# EPN3 (Uncharacterized protein) in Sus scrofa

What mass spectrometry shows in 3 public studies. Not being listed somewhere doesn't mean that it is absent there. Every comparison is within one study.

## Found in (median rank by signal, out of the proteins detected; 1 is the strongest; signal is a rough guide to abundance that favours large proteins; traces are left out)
right ventricle | no. 2700 of 5000 (1 study)
longissimus dorsi muscle | no. 2800 of 5100 (1 study)
right atrium | no. 2900 of 5200 (1 study)
left ventricle | no. 2900 of 5000 (1 study)
left atrium | no. 3100 of 5200 (1 study)
pancreatic ductal organoids | no. 4200 of 8300 (1 study)